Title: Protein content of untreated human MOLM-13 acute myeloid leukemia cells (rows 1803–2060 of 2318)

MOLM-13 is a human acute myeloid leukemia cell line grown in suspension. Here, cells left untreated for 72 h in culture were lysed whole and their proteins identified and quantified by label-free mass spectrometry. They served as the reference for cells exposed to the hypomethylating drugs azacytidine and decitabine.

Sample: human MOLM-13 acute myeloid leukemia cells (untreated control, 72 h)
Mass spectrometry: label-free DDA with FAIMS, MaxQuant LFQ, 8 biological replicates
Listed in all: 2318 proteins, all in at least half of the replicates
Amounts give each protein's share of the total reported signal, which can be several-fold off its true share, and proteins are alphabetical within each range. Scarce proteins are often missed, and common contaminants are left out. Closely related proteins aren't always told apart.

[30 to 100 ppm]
{"Gene": "AAK1", "Protein name": "AP2-associated protein kinase 1"}
{"Gene": "AAMP", "Protein name": "Angio-associated migratory cell protein"}
{"Gene": "ABCD3", "Protein name": "ATP-binding cassette sub-family D member 3"}
{"Gene": "ABHD12", "Protein name": "Lysophosphatidylserine lipase ABHD12"}
{"Gene": "ACSF3", "Protein name": "Malonate--CoA ligase ACSF3, mitochondrial"}
{"Gene": "ADISSP", "Protein name": "Adipose-secreted signaling protein"}
{"Gene": "AFG3L2", "Protein name": "Mitochondrial inner membrane m-AAA protease component AFG3L2"}
{"Gene": "AGO2", "Protein name": "Protein argonaute-2"}
{"Gene": "AHCTF1", "Protein name": "Protein ELYS"}
{"Gene": "AKAP8L", "Protein name": "A-kinase anchor protein 8-like"}
{"Gene": "ANAPC5", "Protein name": "Anaphase-promoting complex subunit 5"}
{"Gene": "AP1B1", "Protein name": "AP-1 complex subunit beta-1"}
{"Gene": "APBB1IP", "Protein name": "Amyloid beta A4 precursor protein-binding family B member 1-interacting protein"}
{"Gene": "ARAP1", "Protein name": "Arf-GAP with Rho-GAP domain, ANK repeat and PH domain-containing protein 1"}
{"Gene": "ARFIP1", "Protein name": "Arfaptin-1"}
{"Gene": "ATM", "Protein name": "Serine-protein kinase ATM"}
{"Gene": "ATP2B4", "Protein name": "Plasma membrane calcium-transporting ATPase 4"}
{"Gene": "ATXN2", "Protein name": "Ataxin-2"}
{"Gene": "AUP1", "Protein name": "Lipid droplet-regulating VLDL assembly factor AUP1"}
{"Gene": "BCAS2", "Protein name": "Pre-mRNA-splicing factor SPF27"}
{"Gene": "BLMH", "Protein name": "Bleomycin hydrolase"}
{"Gene": "BMI1", "Protein name": "Polycomb complex protein BMI-1"}
{"Gene": "BOD1L1", "Protein name": "Biorientation of chromosomes in cell division protein 1-like 1"}
{"Gene": "BRCC3", "Protein name": "Lys-63-specific deubiquitinase BRCC36"}
{"Gene": "C16orf54", "Protein name": "Transmembrane protein C16orf54"}
{"Gene": "C6orf120", "Protein name": "UPF0669 protein C6orf120"}
{"Gene": "CACTIN", "Protein name": "Splicing factor Cactin"}
{"Gene": "CALCOCO2", "Protein name": "Calcium-binding and coiled-coil domain-containing protein 2"}
{"Gene": "CBS", "Protein name": "Cystathionine beta-synthase"}
{"Gene": "CDK5RAP3", "Protein name": "CDK5 regulatory subunit-associated protein 3"}
{"Gene": "CHD1L", "Protein name": "Chromodomain-helicase-DNA-binding protein 1-like"}
{"Gene": "CIRBP", "Protein name": "Cold-inducible RNA-binding protein"}
{"Gene": "CLK3", "Protein name": "Dual specificity protein kinase CLK3"}
{"Gene": "CORO1B", "Protein name": "Coronin-1B"}
{"Gene": "CRNKL1", "Protein name": "Crooked neck-like protein 1"}
{"Gene": "CUTA", "Protein name": "Protein CutA"}
{"Gene": "DAXX", "Protein name": "Death domain-associated protein 6"}
{"Gene": "DCAF7", "Protein name": "DDB1- and CUL4-associated factor 7"}
{"Gene": "DDB2", "Protein name": "DNA damage-binding protein 2"}
{"Gene": "DDX41", "Protein name": "Probable ATP-dependent RNA helicase DDX41"}
{"Gene": "DENND3", "Protein name": "DENN domain-containing protein 3"}
{"Gene": "DERL1", "Protein name": "Derlin-1"}
{"Gene": "DNAJA3", "Protein name": "DnaJ homolog subfamily A member 3, mitochondrial"}
{"Gene": "DNAJC13", "Protein name": "DnaJ homolog subfamily C member 13"}
{"Gene": "DOCK10", "Protein name": "Dedicator of cytokinesis protein 10"}
{"Gene": "DOK2", "Protein name": "Docking protein 2"}
{"Gene": "DUS1L", "Protein name": "tRNA-dihydrouridine(16/17) synthase [NAD(P)(+)]-like"}
{"Gene": "EIF1AY", "Protein name": "Eukaryotic translation initiation factor 1A, Y-chromosomal"}
{"Gene": "EIF4E2", "Protein name": "Eukaryotic translation initiation factor 4E type 2"}
{"Gene": "EIF4G3", "Protein name": "Eukaryotic translation initiation factor 4 gamma 3"}
{"Gene": "EIF5", "Protein name": "Eukaryotic translation initiation factor 5"}
{"Gene": "ELP4", "Protein name": "Elongator complex protein 4"}
{"Gene": "EMD", "Protein name": "Emerin"}
{"Gene": "EPS15L1", "Protein name": "Epidermal growth factor receptor substrate 15-like 1"}
{"Gene": "EXOC2", "Protein name": "Exocyst complex component 2"}
{"Gene": "EXOSC2", "Protein name": "Exosome complex component RRP4"}
{"Gene": "EXOSC4", "Protein name": "Exosome complex component RRP41"}
{"Gene": "FAM91A1", "Protein name": "Protein FAM91A1"}
{"Gene": "FANCI", "Protein name": "Fanconi anemia group I protein"}
{"Gene": "FERMT3", "Protein name": "Fermitin family homolog 3"}
{"Gene": "FNDC3B", "Protein name": "Fibronectin type III domain-containing protein 3B"}
{"Gene": "FNTA", "Protein name": "Protein farnesyltransferase/geranylgeranyltransferase type-1 subunit alpha"}
{"Gene": "FRY", "Protein name": "Protein furry homolog"}
{"Gene": "GCAT", "Protein name": "2-amino-3-ketobutyrate coenzyme A ligase, mitochondrial"}
{"Gene": "GEMIN4", "Protein name": "Gem-associated protein 4"}
{"Gene": "GLB1", "Protein name": "Beta-galactosidase"}
{"Gene": "GLG1", "Protein name": "Golgi apparatus protein 1"}
{"Gene": "GLUL", "Protein name": "Glutamine synthetase"}
{"Gene": "GOLGA2", "Protein name": "Golgin subfamily A member 2"}
{"Gene": "GOLPH3", "Protein name": "Golgi phosphoprotein 3"}
{"Gene": "GOSR2", "Protein name": "Golgi SNAP receptor complex member 2"}
{"Gene": "GPN3", "Protein name": "GPN-loop GTPase 3"}
{"Gene": "GPSM3", "Protein name": "G-protein-signaling modulator 3"}
{"Gene": "GRHPR", "Protein name": "Glyoxylate reductase/hydroxypyruvate reductase"}
{"Gene": "GRSF1", "Protein name": "G-rich sequence factor 1"}
{"Gene": "GTF2E1", "Protein name": "General transcription factor IIE subunit 1"}
{"Gene": "GTPBP1", "Protein name": "GTP-binding protein 1"}
{"Gene": "GYG1", "Protein name": "Glycogenin-1"}
{"Gene": "GYS1", "Protein name": "Glycogen [starch] synthase, muscle"}
{"Gene": "HACL1", "Protein name": "2-hydroxyacyl-CoA lyase 1"}
{"Gene": "HBS1L", "Protein name": "HBS1-like protein"}
{"Gene": "HECTD3", "Protein name": "E3 ubiquitin-protein ligase HECTD3"}
{"Gene": "HEXA", "Protein name": "Beta-hexosaminidase subunit alpha"}
{"Gene": "HIBADH", "Protein name": "3-hydroxyisobutyrate dehydrogenase, mitochondrial"}
{"Gene": "HK1", "Protein name": "Hexokinase-1"}
{"Gene": "HOOK3", "Protein name": "Protein Hook homolog 3"}
{"Gene": "HTATSF1", "Protein name": "17S U2 SnRNP complex component HTATSF1"}
{"Gene": "IGFBP7", "Protein name": "Insulin-like growth factor-binding protein 7"}
{"Gene": "IMP3", "Protein name": "U3 small nucleolar ribonucleoprotein protein IMP3"}
{"Gene": "INTS4", "Protein name": "Integrator complex subunit 4"}
{"Gene": "INTS9", "Protein name": "Integrator complex subunit 9"}
{"Gene": "IQGAP2", "Protein name": "Ras GTPase-activating-like protein IQGAP2"}
{"Gene": "IRAK3", "Protein name": "Interleukin-1 receptor-associated kinase 3"}
{"Gene": "KDM3B", "Protein name": "Lysine-specific demethylase 3B"}
{"Gene": "KEAP1", "Protein name": "Kelch-like ECH-associated protein 1"}
{"Gene": "KIAA2013", "Protein name": "Uncharacterized protein KIAA2013"}
{"Gene": "KIF2A", "Protein name": "Kinesin-like protein KIF2A"}
{"Gene": "KRI1", "Protein name": "Protein KRI1 homolog"}
{"Gene": "LEO1", "Protein name": "RNA polymerase-associated protein LEO1"}
{"Gene": "LILRB4", "Protein name": "Leukocyte immunoglobulin-like receptor subfamily B member 4"}
{"Gene": "LMAN2L", "Protein name": "VIP36-like protein"}
{"Gene": "LRCH1", "Protein name": "Leucine-rich repeat and calponin homology domain-containing protein 1"}
{"Gene": "LSS", "Protein name": "Lanosterol synthase"}
{"Gene": "MAPKAPK2", "Protein name": "MAP kinase-activated protein kinase 2"}
{"Gene": "MAPKAPK3", "Protein name": "MAP kinase-activated protein kinase 3"}
{"Gene": "MCAT", "Protein name": "Malonyl-CoA-acyl carrier protein transacylase, mitochondrial"}
{"Gene": "MCU", "Protein name": "Calcium uniporter protein, mitochondrial"}
{"Gene": "MED1", "Protein name": "Mediator of RNA polymerase II transcription subunit 1"}
{"Gene": "METTL1", "Protein name": "tRNA (guanine-N(7)-)-methyltransferase"}
{"Gene": "METTL13", "Protein name": "eEF1A lysine and N-terminal methyltransferase"}
{"Gene": "METTL26", "Protein name": "Methyltransferase-like 26"}
{"Gene": "MFAP1", "Protein name": "Microfibrillar-associated protein 1"}
{"Gene": "MLKL", "Protein name": "Mixed lineage kinase domain-like protein"}
{"Gene": "MLST8", "Protein name": "Target of rapamycin complex subunit LST8"}
{"Gene": "MON2", "Protein name": "Protein MON2 homolog"}
{"Gene": "MRPL49", "Protein name": "Large ribosomal subunit protein mL49"}
{"Gene": "MRPL53", "Protein name": "Large ribosomal subunit protein mL53"}
{"Gene": "MRPL58", "Protein name": "Large ribosomal subunit protein mL62"}
{"Gene": "MRRF", "Protein name": "Ribosome-recycling factor, mitochondrial"}
{"Gene": "MTAP", "Protein name": "S-methyl-5'-thioadenosine phosphorylase"}
{"Gene": "MTOR", "Protein name": "Serine/threonine-protein kinase mTOR"}
{"Gene": "MTRR", "Protein name": "Methionine synthase reductase"}
{"Gene": "MTX1", "Protein name": "Metaxin-1"}
{"Gene": "MVP", "Protein name": "Major vault protein"}
{"Gene": "NAA25", "Protein name": "N-alpha-acetyltransferase 25, NatB auxiliary subunit"}
{"Gene": "NBAS", "Protein name": "NBAS subunit of NRZ tethering complex"}
{"Gene": "NCAPD3", "Protein name": "Condensin-2 complex subunit D3"}
{"Gene": "NCAPG2", "Protein name": "Condensin-2 complex subunit G2"}
{"Gene": "NDUFS7", "Protein name": "NADH dehydrogenase [ubiquinone] iron-sulfur protein 7, mitochondrial"}
{"Gene": "NELFCD", "Protein name": "Negative elongation factor C/D"}
{"Gene": "NFATC2", "Protein name": "Nuclear factor of activated T-cells, cytoplasmic 2"}
{"Gene": "NIPBL", "Protein name": "Nipped-B-like protein"}
{"Gene": "NMD3", "Protein name": "60S ribosomal export protein NMD3"}
{"Gene": "NOL11", "Protein name": "Nucleolar protein 11"}
{"Gene": "NSD2", "Protein name": "Histone-lysine N-methyltransferase NSD2"}
{"Gene": "NUP153", "Protein name": "Nuclear pore complex protein Nup153"}
{"Gene": "NUP188", "Protein name": "Nucleoporin NUP188"}
{"Gene": "NUP58", "Protein name": "Nucleoporin p58/p45"}
{"Gene": "NUP62", "Protein name": "Nuclear pore glycoprotein p62"}
{"Gene": "NVL", "Protein name": "Nuclear valosin-containing protein-like"}
{"Gene": "OGFOD1", "Protein name": "Prolyl 3-hydroxylase OGFOD1"}
{"Gene": "OSBPL5", "Protein name": "Oxysterol-binding protein-related protein 5"}
{"Gene": "OSGEP", "Protein name": "tRNA N6-adenosine threonylcarbamoyltransferase"}
{"Gene": "PAK1", "Protein name": "Serine/threonine-protein kinase PAK 1"}
{"Gene": "PAK1IP1", "Protein name": "p21-activated protein kinase-interacting protein 1"}
{"Gene": "PARN", "Protein name": "Poly(A)-specific ribonuclease PARN"}
{"Gene": "PARP10", "Protein name": "Protein mono-ADP-ribosyltransferase PARP10"}
{"Gene": "PBRM1", "Protein name": "Protein polybromo-1"}
{"Gene": "PDXP", "Protein name": "Chronophin"}
{"Gene": "PEX5", "Protein name": "Peroxisomal targeting signal 1 receptor"}
{"Gene": "PHC3", "Protein name": "Polyhomeotic-like protein 3"}
{"Gene": "PHF6", "Protein name": "PHD finger protein 6"}
{"Gene": "PHIP", "Protein name": "PH-interacting protein"}
{"Gene": "PIGS", "Protein name": "GPI-anchor transamidase component PIGS"}
{"Gene": "PIK3AP1", "Protein name": "Phosphoinositide 3-kinase adapter protein 1"}
{"Gene": "PIK3CB", "Protein name": "Phosphatidylinositol 4,5-bisphosphate 3-kinase catalytic subunit beta isoform"}
{"Gene": "PIK3CD", "Protein name": "Phosphatidylinositol 4,5-bisphosphate 3-kinase catalytic subunit delta isoform"}
{"Gene": "PIK3R4", "Protein name": "Phosphoinositide 3-kinase regulatory subunit 4"}
{"Gene": "POGZ", "Protein name": "Pogo transposable element with ZNF domain"}
{"Gene": "POLDIP3", "Protein name": "Polymerase delta-interacting protein 3"}
{"Gene": "POLG", "Protein name": "DNA polymerase subunit gamma-1"}
{"Gene": "POLR1B", "Protein name": "DNA-directed RNA polymerase I subunit RPA2"}
{"Gene": "PPP1R18", "Protein name": "Phostensin"}
{"Gene": "PPP2R5D", "Protein name": "Serine/threonine-protein phosphatase 2A 56 kDa regulatory subunit delta isoform"}
{"Gene": "PRKAR1A", "Protein name": "cAMP-dependent protein kinase type I-alpha regulatory subunit"}
{"Gene": "PRKCB", "Protein name": "Protein kinase C beta type"}
{"Gene": "PRP4K", "Protein name": "Serine/threonine-protein kinase PRP4 homolog"}
{"Gene": "PRSS57", "Protein name": "Serine protease 57"}
{"Gene": "PSMD9", "Protein name": "26S proteasome non-ATPase regulatory subunit 9"}
{"Gene": "PSME3IP1", "Protein name": "PSME3-interacting protein"}
{"Gene": "PTMA", "Protein name": "Prothymosin alpha"}
{"Gene": "PTPRJ", "Protein name": "Receptor-type tyrosine-protein phosphatase eta"}
{"Gene": "PTRH2", "Protein name": "Peptidyl-tRNA hydrolase 2, mitochondrial"}
{"Gene": "PUM2", "Protein name": "Pumilio homolog 2"}
{"Gene": "PUS7", "Protein name": "Pseudouridylate synthase 7 homolog"}
{"Gene": "RAB3GAP1", "Protein name": "Rab3 GTPase-activating protein catalytic subunit"}
{"Gene": "RAB4A", "Protein name": "Ras-related protein Rab-4A"}
{"Gene": "RABEPK", "Protein name": "Rab9 effector protein with kelch motifs"}
{"Gene": "RASGRP2", "Protein name": "RAS guanyl-releasing protein 2"}
{"Gene": "RBCK1", "Protein name": "RanBP-type and C3HC4-type zinc finger-containing protein 1"}
{"Gene": "RBM15", "Protein name": "RNA-binding protein 15"}
{"Gene": "RBM27", "Protein name": "RNA-binding protein 27"}
{"Gene": "RETREG2", "Protein name": "Reticulophagy regulator 2"}
{"Gene": "RIC8A", "Protein name": "Chaperone Ric-8A"}
{"Gene": "RIDA", "Protein name": "2-iminobutanoate/2-iminopropanoate deaminase"}
{"Gene": "RNF2", "Protein name": "E3 ubiquitin-protein ligase RING2"}
{"Gene": "RNF40", "Protein name": "E3 ubiquitin-protein ligase BRE1B"}
{"Gene": "RPAP1", "Protein name": "RNA polymerase II-associated protein 1"}
{"Gene": "RPIA", "Protein name": "Ribose-5-phosphate isomerase"}
{"Gene": "RRM2", "Protein name": "Ribonucleoside-diphosphate reductase subunit M2"}
{"Gene": "RSU1", "Protein name": "Ras suppressor protein 1"}
{"Gene": "SACS", "Protein name": "Sacsin"}
{"Gene": "SATB2", "Protein name": "DNA-binding protein SATB2"}
{"Gene": "SCLY", "Protein name": "Selenocysteine lyase"}
{"Gene": "SCYL1", "Protein name": "N-terminal kinase-like protein"}
{"Gene": "SH3GLB1", "Protein name": "Endophilin-B1"}
{"Gene": "SHPK", "Protein name": "Sedoheptulokinase"}
{"Gene": "SLC25A15", "Protein name": "Mitochondrial ornithine transporter 1"}
{"Gene": "SLTM", "Protein name": "SAFB-like transcription modulator"}
{"Gene": "SMARCC2", "Protein name": "SWI/SNF complex subunit SMARCC2"}
{"Gene": "SMCHD1", "Protein name": "Structural maintenance of chromosomes flexible hinge domain-containing protein 1"}
{"Gene": "SRPRA", "Protein name": "Signal recognition particle receptor subunit alpha"}
{"Gene": "SUCLG2", "Protein name": "Succinate--CoA ligase [GDP-forming] subunit beta, mitochondrial"}
{"Gene": "SUPV3L1", "Protein name": "ATP-dependent RNA helicase SUPV3L1, mitochondrial"}
{"Gene": "SURF6", "Protein name": "Surfeit locus protein 6"}
{"Gene": "TAB1", "Protein name": "TGF-beta-activated kinase 1 and MAP3K7-binding protein 1"}
{"Gene": "TARS2", "Protein name": "Threonine--tRNA ligase, mitochondrial"}
{"Gene": "TBC1D5", "Protein name": "TBC1 domain family member 5"}
{"Gene": "TBC1D9B", "Protein name": "TBC1 domain family member 9B"}
{"Gene": "TBL1XR1", "Protein name": "F-box-like/WD repeat-containing protein TBL1XR1"}
{"Gene": "TCOF1", "Protein name": "Treacle protein"}
{"Gene": "TES", "Protein name": "Testin"}
{"Gene": "TESC", "Protein name": "Calcineurin B homologous protein 3"}
{"Gene": "TEX30", "Protein name": "Testis-expressed protein 30"}
{"Gene": "TFIP11", "Protein name": "Tuftelin-interacting protein 11"}
{"Gene": "TOM1", "Protein name": "Target of Myb1 membrane trafficking protein"}
{"Gene": "TRAPPC3", "Protein name": "Trafficking protein particle complex subunit 3"}
{"Gene": "TRAPPC8", "Protein name": "Trafficking protein particle complex subunit 8"}
{"Gene": "TRMT10C", "Protein name": "tRNA methyltransferase 10 homolog C"}
{"Gene": "TRMT112", "Protein name": "Multifunctional methyltransferase subunit TRM112-like protein"}
{"Gene": "TRMT1L", "Protein name": "tRNA (guanine(27)-N(2))-dimethyltransferase"}
{"Gene": "TSG101", "Protein name": "Tumor susceptibility gene 101 protein"}
{"Gene": "TTC1", "Protein name": "Tetratricopeptide repeat protein 1"}
{"Gene": "TTC9C", "Protein name": "Tetratricopeptide repeat protein 9C"}
{"Gene": "TTI1", "Protein name": "TELO2-interacting protein 1 homolog"}
{"Gene": "UBA7", "Protein name": "Ubiquitin-like modifier-activating enzyme 7"}
{"Gene": "UBE2M", "Protein name": "NEDD8-conjugating enzyme Ubc12"}
{"Gene": "UBE3C", "Protein name": "Ubiquitin-protein ligase E3C"}
{"Gene": "UBR4", "Protein name": "E3 ubiquitin-protein ligase UBR4"}
{"Gene": "UBXN6", "Protein name": "UBX domain-containing protein 6"}
{"Gene": "UFD1", "Protein name": "Ubiquitin recognition factor in ER-associated degradation protein 1"}
{"Gene": "UFL1", "Protein name": "E3 UFM1-protein ligase 1"}
{"Gene": "UGDH", "Protein name": "UDP-glucose 6-dehydrogenase"}
{"Gene": "USP19", "Protein name": "Ubiquitin carboxyl-terminal hydrolase 19"}
{"Gene": "USP47", "Protein name": "Ubiquitin carboxyl-terminal hydrolase 47"}
{"Gene": "VLDLR", "Protein name": "Very low-density lipoprotein receptor"}
{"Gene": "VPS18", "Protein name": "Vacuolar protein sorting-associated protein 18 homolog"}
{"Gene": "VPS25", "Protein name": "Vacuolar protein-sorting-associated protein 25"}
{"Gene": "VPS33B", "Protein name": "Vacuolar protein sorting-associated protein 33B"}
{"Gene": "WDFY1", "Protein name": "WD repeat and FYVE domain-containing protein 1"}
{"Gene": "WDFY4", "Protein name": "WD repeat- and FYVE domain-containing protein 4"}
{"Gene": "WDR77", "Protein name": "Methylosome protein WDR77"}
{"Gene": "XAF1", "Protein name": "XIAP-associated factor 1"}
{"Gene": "XRCC4", "Protein name": "DNA repair protein XRCC4"}
{"Gene": "YARS2", "Protein name": "Tyrosine--tRNA ligase, mitochondrial"}
{"Gene": "ZC3H18", "Protein name": "Zinc finger CCCH domain-containing protein 18"}
{"Gene": "ZCCHC3", "Protein name": "Zinc finger CCHC domain-containing protein 3"}
{"Gene": "ZFPL1", "Protein name": "Zinc finger protein-like 1"}
{"Gene": "ZNF516", "Protein name": "Zinc finger protein 516"}
{"Gene": "ZNF592", "Protein name": "Zinc finger protein 592"}
{"Gene": "ZW10", "Protein name": "Centromere/kinetochore protein zw10 homolog"}
{"Gene": "ZYG11B", "Protein name": "Protein zyg-11 homolog B"}

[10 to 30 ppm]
{"Gene": "ARFGEF2", "Description": "Brefeldin A-inhibited guanine nucleotide-exchange protein 2"}
{"Gene": "ARL1", "Description": "ADP-ribosylation factor-like protein 1"}
{"Gene": "GINS3", "Description": "DNA replication complex GINS protein PSF3"}
{"Gene": "POLR2G", "Description": "DNA-directed RNA polymerase II subunit RPB7"}
{"Gene": "SLC16A1", "Description": "Monocarboxylate transporter 1"}
{"Gene": "TGS1", "Description": "Trimethylguanosine synthase"}